== Proteins in conditioned medium of rat dental pulp stem cells (rows 1–272 of 1090) ==

Mesenchymal stem cells derived from rat dental pulp were grown in culture, and their conditioned medium was profiled by shotgun proteomics. Dental pulp stem cells arise from the cranial neural crest and are studied, like other mesenchymal stromal cells, for the factors they secrete. The medium contains secreted proteins as well as cytoplasmic proteins released by the cells.

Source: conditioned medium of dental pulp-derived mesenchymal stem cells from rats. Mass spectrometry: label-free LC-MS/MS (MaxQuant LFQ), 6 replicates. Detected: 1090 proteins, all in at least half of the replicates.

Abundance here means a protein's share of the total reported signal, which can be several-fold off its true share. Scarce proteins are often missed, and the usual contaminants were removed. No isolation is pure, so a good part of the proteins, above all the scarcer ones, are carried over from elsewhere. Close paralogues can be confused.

• Col1a1 Collagen alpha-1(I) chain [180000 ppm]
• Col1a2 Collagen alpha-2(I) chain [89000 ppm]
• XP_001060689.2 collagen alpha-1(XII) chain isoform X2 [59000 ppm]
• Sparc SPARC [39000 ppm]
• Vim Vimentin [26000 ppm]
• XP_006245214.1 fibronectin isoform X3 [18000 ppm]
• Col3a1 Collagen alpha-1(III) chain [17000 ppm]
• XP_006229632.1 filamin-A isoform X1 [17000 ppm]
• Actn1 Alpha-actinin-1 [17000 ppm]
• Mmp2 72 kDa type IV collagenase [16000 ppm]
• Actb Actin, cytoplasmic 1 [14000 ppm]
• Tagln Transgelin [11000 ppm]
• NP_445940.1 collagen alpha-2(V) chain precursor [11000 ppm]
• Aldoa Fructose-bisphosphate aldolase A [9000 ppm]
• XP_008767864.1 tenascin-N isoform X1 [8900 ppm]
• Actn4 Alpha-actinin-4 [8900 ppm]
• Ldha L-lactate dehydrogenase A chain [8900 ppm]
• Fstl1 Follistatin-related protein 1 [8100 ppm]
• Pcolce Procollagen C-endopeptidase enhancer 1 [7800 ppm]
• Lum Lumican [7600 ppm]
• Tpm2 Tropomyosin beta chain [7600 ppm]
• Ppia Peptidyl-prolyl cis-trans isomerase A [6800 ppm]
• Bgn Biglycan [6800 ppm]
• Col11a1 Collagen alpha-1(XI) chain [6200 ppm]
• Pkm Pyruvate kinase PKM [6100 ppm]
• Nucb1 Nucleobindin-1 [6100 ppm]
• NP_808788.1 pigment epithelium-derived factor precursor [5900 ppm]
• Hsp90b1 Endoplasmin [5800 ppm]
• Pfn1 Profilin-1 [5700 ppm]
• P4hb Protein disulfide-isomerase [5400 ppm]
• Vcl Vinculin [5400 ppm]
• XP_003750426.1 myosin-9 [5300 ppm]
• Hspa5 Endoplasmic reticulum chaperone BiP [4900 ppm]
• Ywhae 14-3-3 protein epsilon [4700 ppm]
• Ywhaz 14-3-3 protein zeta/delta [4700 ppm]
• Lgals1 Galectin-1 [4500 ppm]
• Hsp90ab1 Heat shock protein HSP 90-beta [4500 ppm]
• Msn Moesin [4300 ppm]
• Calr Calreticulin [4300 ppm]
• Nme1 Nucleoside diphosphate kinase A [4200 ppm]
• Pdia3 Protein disulfide-isomerase A3 [4100 ppm]
• Col5a1 Collagen alpha-1(V) chain [3900 ppm]
• NP_787065.2 procollagen-lysine,2-oxoglutarate 5-dioxygenase 2 isoform 1 precursor [3900 ppm]
• NP_001157775.1 plectin isoform 1d [3800 ppm]
• XP_008771667.1 plastin-3 isoform X1 [3700 ppm]
• Aebp1 Adipocyte enhancer-binding protein 1 [3700 ppm]
• NP_071980.2 calumenin isoform a precursor [3700 ppm]
• Timp2 Metalloproteinase inhibitor 2 [3700 ppm]
• XP_006230071.1 dickkopf-related protein 3 isoform X1 [3700 ppm]
• Pebp1 Phosphatidylethanolamine-binding protein 1 [3600 ppm]
• Eef2 Elongation factor 2 [3500 ppm]
• Ctsl Procathepsin L [3100 ppm]
• Gdi2 Rab GDP dissociation inhibitor beta [3100 ppm]
• Pgam1 Phosphoglycerate mutase 1 [3000 ppm]
• Eno1 Alpha-enolase [3000 ppm]
• Tpi1 Triosephosphate isomerase [3000 ppm]
• Hsp90aa1 Heat shock protein HSP 90-alpha [3000 ppm]
• XP_213954.4 nidogen-1 isoform X2 [2900 ppm]
• Hspa8 Heat shock cognate 71 kDa protein [2900 ppm]
• Arhgdia Rho GDP-dissociation inhibitor 1 [2900 ppm]
• Serpinh1 Serpin H1 [2900 ppm]
• Tpm4 Tropomyosin alpha-4 chain [2600 ppm]
• Actc1/Acta1 Actin, alpha cardiac muscle 1 [2600 ppm]
• Ppib Peptidyl-prolyl cis-trans isomerase B [2600 ppm]
• XP_008760425.1 fibrillin-1 isoform X1 [2500 ppm]
• Calm1/Calm3 Calmodulin-1 [2500 ppm]
• Pdia6 Protein disulfide-isomerase A6 [2500 ppm]
• NP_001002016.2 prelamin-A/C [2500 ppm]
• XP_006221574.1 pappalysin-2 [2400 ppm]
• NP_001014142.1 peptidyl-prolyl cis-trans isomerase FKBP10 precursor [2300 ppm]
• Nme2 Nucleoside diphosphate kinase B [2300 ppm]
• XP_008772199.1 LOW QUALITY PROTEIN: uncharacterized protein LOC100910366 [2200 ppm]
• NP_001029242.1 tropomyosin alpha-1 chain isoform Tpm1.7cy [2200 ppm]
• Txn Thioredoxin [2100 ppm]
• Q00715 Histone H2B type 1 [2100 ppm]
• Rlc-a Myosin regulatory light chain RLC-A [2100 ppm]
• Gpi Glucose-6-phosphate isomerase [2000 ppm]
• Vcp Transitional endoplasmic reticulum ATPase [1900 ppm]
• NP_001013066.1 insulin-like growth factor-binding protein 7 precursor [1800 ppm]
• NP_001102056.1 reticulocalbin-1 precursor [1800 ppm]
• XP_215375.5 collagen alpha-1(VI) chain [1800 ppm]
• Akr1b1 Aldo-keto reductase family 1 member B1 [1700 ppm]
• NP_757376.2 complement C2 precursor [1700 ppm]
• Myl6 Myosin light polypeptide 6 [1700 ppm]
• Nucb2 Nucleobindin-2 [1700 ppm]
• XP_006251432.1 transcobalamin-2 isoform X1 [1700 ppm]
• NP_001128027.1 complement C1r subcomponent precursor [1600 ppm]
• Prdx1 Peroxiredoxin-1 [1600 ppm]
• XP_006235596.1 lysosomal protective protein isoform X1 [1600 ppm]
• Sptan1 Spectrin alpha chain, non-erythrocytic 1 [1600 ppm]
• H2aj Histone H2A.J [1500 ppm]
• NP_001034114.2 talin-1 [1400 ppm]
• Ywhag 14-3-3 protein gamma [1400 ppm]
• Tpm3 Tropomyosin alpha-3 chain [1400 ppm]
• NP_775141.2 epididymal secretory protein E1 precursor [1300 ppm]
• Timp1 Metalloproteinase inhibitor 1 [1300 ppm]
• Pdia4 Protein disulfide-isomerase A4 [1200 ppm]
• NP_001100758.1 filamin-B [1200 ppm]
• XP_006232398.1 periostin isoform X2 [1200 ppm]
• XP_008761979.1 tenascin isoform X1 [1200 ppm]
• Wdr1 WD repeat-containing protein 1 [1200 ppm]
• Tagln2 Transgelin-2 [1200 ppm]
• NP_072119.2 cathepsin B preproprotein [1200 ppm]
• Akr1a1 Aldo-keto reductase family 1 member A1 [1200 ppm]
• Prdx2 Peroxiredoxin-2 [1100 ppm]
• NP_001094211.1 collagen alpha-2(VI) chain precursor [1100 ppm]
• Fabp5 Fatty acid-binding protein 5 [1100 ppm]
• XP_006227002.1 collagen alpha-3(VI) chain isoform X5 [1100 ppm]
• NP_036881.2 nucleolin [1100 ppm]
• XP_008764661.1 NADP-dependent malic enzyme isoform X1 [1000 ppm]
• Pnp Purine nucleoside phosphorylase [1000 ppm]
• Gstp1 Glutathione S-transferase P [1000 ppm]
• Pgk1 Phosphoglycerate kinase 1 [1000 ppm]
• XP_008765070.1 inactive tyrosine-protein kinase 7 isoform X1 [990 ppm]
• NP_113802.2 thioredoxin reductase 1, cytoplasmic [990 ppm]
• XP_008768682.1 spectrin beta chain, non-erythrocytic 1 isoform X2 [990 ppm]
• Psma4 Proteasome subunit alpha type-4 [970 ppm]
• NP_446418.1 laminin subunit gamma-1 precursor [960 ppm]
• NP_001004215.1 peptidyl-prolyl cis-trans isomerase C precursor [960 ppm]
• XP_006252540.1 importin-5 isoform X2 [960 ppm]
• Eef1g Elongation factor 1-gamma [950 ppm]
• Tuba1a/Tuba3a Tubulin alpha-1A chain [950 ppm]
• Rnase4 Ribonuclease 4 [940 ppm]
• Htra1 Serine protease HTRA1 [930 ppm]
• Mfge8 Lactadherin [920 ppm]
• Gdi1 Rab GDP dissociation inhibitor alpha [910 ppm]
• NP_001013080.1 thrombospondin-1 precursor [910 ppm]
• Tpt1 Translationally-controlled tumor protein [910 ppm]
• Rplp0 Large ribosomal subunit protein uL10 [900 ppm]
• Ftl1/Ripor2 Ferritin light chain 1 [890 ppm]
• Eef1a1/Eef1a2 Elongation factor 1-alpha 1 [890 ppm]
• Psap Prosaposin [880 ppm]
• Tmsb4x Thymosin beta-4 [870 ppm]
• Ccdc80 Coiled-coil domain-containing protein 80 [870 ppm]
• Asns Asparagine synthetase [glutamine-hydrolyzing] [870 ppm]
• Rcn3 Reticulocalbin-3 [860 ppm]
• Hnrnpa2b1 Heterogeneous nuclear ribonucleoproteins A2/B1 [840 ppm]
• Cst3 Cystatin-C [840 ppm]
• NP_001029335.1 bleomycin hydrolase [840 ppm]
• Rplp2 Large ribosomal subunit protein P2 [830 ppm]
• XP_006240059.1 laminin subunit beta-1 isoform X3 [810 ppm]
• Vat1 Synaptic vesicle membrane protein VAT-1 homolog [810 ppm]
• Anxa2 Annexin A2 [810 ppm]
• Acan Aggrecan core protein [810 ppm]
• Prdx4 Peroxiredoxin-4 [810 ppm]
• Npm1 Nucleophosmin [800 ppm]
• Cald1 Non-muscle caldesmon [800 ppm]
• Serpine2 Glia-derived nexin [800 ppm]
• NP_001098103.1 semaphorin-3D [790 ppm]
• NP_058978.1 proteasome subunit alpha type-5 [780 ppm]
• XP_006231039.1 neutral alpha-glucosidase AB isoform X2 [780 ppm]
• NP_001008218.1 proteasome subunit alpha type-7 [780 ppm]
• Lrp1 Prolow-density lipoprotein receptor-related protein 1 [770 ppm]
• H4c2 Histone H4 [760 ppm]
• Dpp7 Dipeptidyl peptidase 2 [750 ppm]
• Mdh1 Malate dehydrogenase, cytoplasmic [740 ppm]
• XP_006230806.1 EGF-containing fibulin-like extracellular matrix protein 2 isoform X1 [730 ppm]
• Ywhaq 14-3-3 protein theta [720 ppm]
• Psma6 Proteasome subunit alpha type-6 [710 ppm]
• Psmb2 Proteasome subunit beta type-2 [700 ppm]
• NP_001258190.1 peroxidasin homolog precursor [690 ppm]
• Cltc Clathrin heavy chain 1 [680 ppm]
• Hspa4 Heat shock 70 kDa protein 4 [670 ppm]
• NP_001258259.1 thioredoxin domain-containing protein 5 precursor [670 ppm]
• Hnrnpa1 Heterogeneous nuclear ribonucleoprotein A1 [670 ppm]
• Ywhah 14-3-3 protein eta [650 ppm]
• Psmb1 Proteasome subunit beta type-1 [650 ppm]
• Set Protein SET [640 ppm]
• Eif5a Eukaryotic translation initiation factor 5A-1 [640 ppm]
• NP_001101959.2 ras GTPase-activating-like protein IQGAP1 [630 ppm]
• Psma1 Proteasome subunit alpha type-1 [630 ppm]
• NP_445824.1 secretory leukocyte peptidase inhibitor precursor [620 ppm]
• Actr3 Actin-related protein 3 [620 ppm]
• Serpine1 Plasminogen activator inhibitor 1 [620 ppm]
• Qsox1 Sulfhydryl oxidase 1 [610 ppm]
• Rplp1 Large ribosomal subunit protein P1 [610 ppm]
• Ywhab 14-3-3 protein beta/alpha [600 ppm]
• Gpc1 Glypican-1 [600 ppm]
• Oaf Out at first protein homolog [590 ppm]
• NP_114176.3 heat shock protein beta-1 [590 ppm]
• Mdh2 Malate dehydrogenase, mitochondrial [590 ppm]
• Ltbp2 Latent-transforming growth factor beta-binding protein 2 [590 ppm]
• XP_008774018.1 fibulin-2 isoform X1 [580 ppm]
• NP_001099573.1 mimecan precursor [580 ppm]
• S100a11 Protein S100-A11 [580 ppm]
• Cpq Carboxypeptidase Q [570 ppm]
• Tubb5 Tubulin beta-5 chain [560 ppm]
• Mdk Midkine [560 ppm]
• Pdgfrl Platelet-derived growth factor receptor-like protein [560 ppm]
• NP_446279.2 procollagen-lysine,2-oxoglutarate 5-dioxygenase 1 precursor [550 ppm]
• XP_003749981.1 collagen alpha-1(XV) chain [550 ppm]
• Lgals3bp Galectin-3-binding protein [550 ppm]
• Psma2 Proteasome subunit alpha type-2 [550 ppm]
• XP_003753537.1 laminin subunit alpha-4 [550 ppm]
• Capg Macrophage-capping protein [550 ppm]
• Fbln5 Fibulin-5 [530 ppm]
• B2m Beta-2-microglobulin [530 ppm]
• Loxl2 Lysyl oxidase homolog 2 [530 ppm]
• Eef1b2 Elongation factor 1-beta [530 ppm]
• XP_006245248.1 aspartyl aminopeptidase isoform X2 [510 ppm]
• NP_001093117.1 costars family protein ABRACL [510 ppm]
• XP_006242696.1 glucosidase 2 subunit beta isoform X2 [510 ppm]
• Myl9 Myosin regulatory light polypeptide 9 [500 ppm]
• Uchl1 Ubiquitin carboxyl-terminal hydrolase isozyme L1 [500 ppm]
• Flnc Filamin-C [500 ppm]
• Dcn Decorin [490 ppm]
• Uggt1 UDP-glucose:glycoprotein glucosyltransferase 1 [480 ppm]
• Ckb Creatine kinase B-type [480 ppm]
• XP_006252938.1 coatomer subunit epsilon isoform X1 [480 ppm]
• Cotl1 Coactosin-like protein [470 ppm]
• Fkbp1a Peptidyl-prolyl cis-trans isomerase FKBP1A [470 ppm]
• XP_008762885.1 protein transport protein Sec23A isoform X1 [470 ppm]
• Psmb6 Proteasome subunit beta type-6 [460 ppm]
• NP_113964.2 guanine deaminase [450 ppm]
• Rpl10a Large ribosomal subunit protein uL1 [450 ppm]
• XP_008767149.1 ubiquitin-conjugating enzyme E2 L3 [450 ppm]
• Hmgb1 High mobility group protein B1 [450 ppm]
• Minpp1 Multiple inositol polyphosphate phosphatase 1 [450 ppm]
• Cfl1 Cofilin-1 [450 ppm]
• Mif Macrophage migration inhibitory factor [440 ppm]
• Rnh1 Ribonuclease inhibitor [440 ppm]
• XP_008758436.1 neuroblast differentiation-associated protein AHNAK isoform X1 [440 ppm]
• Rpl12 Large ribosomal subunit protein uL11 [440 ppm]
• Map4 Microtubule-associated protein 4 [430 ppm]
• Basp1 Brain acid soluble protein 1 [430 ppm]
• Prdx6 Peroxiredoxin-6 [430 ppm]
• Kpnb1 Importin subunit beta-1 [430 ppm]
• Rack1 Small ribosomal subunit protein RACK1 [430 ppm]
• NP_001128481.1 collagen alpha-1(IV) chain precursor [420 ppm]
• P4ha1 Prolyl 4-hydroxylase subunit alpha-1 [420 ppm]
• Gapdh Glyceraldehyde-3-phosphate dehydrogenase [420 ppm]
• NP_001258221.1 hemicentin-1 precursor [420 ppm]
• NP_001100665.1 olfactomedin-like protein 2B precursor [420 ppm]
• Tkt Transketolase [420 ppm]
• Psma3 Proteasome subunit alpha type-3 [410 ppm]
• Anxa1 Annexin A1 [410 ppm]
• App Amyloid-beta precursor protein [410 ppm]
• NP_001100180.1 [400 ppm]
• Sdf4 45 kDa calcium-binding protein [400 ppm]
• NP_001128012.1 coatomer subunit alpha [390 ppm]
• Fscn1 Fascin [390 ppm]
• Igfbp4 Insulin-like growth factor-binding protein 4 [380 ppm]
• Mrc2 C-type mannose receptor 2 [380 ppm]
• S100a4 Protein S100-A4 [380 ppm]
• Park7 Parkinson disease protein 7 homolog [370 ppm]
• XP_006255121.1 cadherin-11 isoform X1 [370 ppm]
• NP_001101662.1 beta-galactosidase precursor [370 ppm]
• Actr2 Actin-related protein 2 [370 ppm]
• Psmb5 Proteasome subunit beta type-5 [370 ppm]
• Rpsa Small ribosomal subunit protein uS2 [370 ppm]
• Psmb3 Proteasome subunit beta type-3 [350 ppm]
• NP_775159.1 aldose reductase-related protein 2 [350 ppm]
• NP_758838.2 ganglioside GM2 activator precursor [350 ppm]
• NP_001166810.1 SH3 domain-binding glutamic acid-rich-like protein [350 ppm]
• Ca3 Carbonic anhydrase 3 [350 ppm]
• Csrp1 Cysteine and glycine-rich protein 1 [350 ppm]
• NP_036888.1 cation-independent mannose-6-phosphate receptor precursor [340 ppm]
• XP_006252482.1 BTB/POZ domain-containing protein KCTD12 [340 ppm]
• Ube2n Ubiquitin-conjugating enzyme E2 N [340 ppm]
• Cap1 Adenylyl cyclase-associated protein 1 [340 ppm]
• Ddt D-dopachrome decarboxylase [340 ppm]
• Glrx3 Glutaredoxin-3 [330 ppm]
• Impa1 Inositol monophosphatase 1 [330 ppm]
• Clstn1 Calsyntenin-1 [330 ppm]
• XP_230637.6 ribosome-binding protein 1 isoform X4 [320 ppm]
• NP_001258019.1 myristoylated alanine-rich C-kinase substrate [320 ppm]
• Got1 Aspartate aminotransferase, cytoplasmic [320 ppm]
• NP_001008318.1 endoplasmic reticulum resident protein 44 precursor [320 ppm]
• Septin11 Septin-11 [310 ppm]
• XP_006245228.1 actin-related protein 2/3 complex subunit 2 isoform X1 [310 ppm]
• Capzb F-actin-capping protein subunit beta [310 ppm]
• Got2 Aspartate aminotransferase, mitochondrial [310 ppm]

Type I collagen makes up a large part of the list. Collagen XII is also unusually prominent, along with SPARC, fibronectin, MMP2 and tenascin-N. ER chaperones such as BiP, endoplasmin, calreticulin and PDI are well represented, in line with heavy collagen production.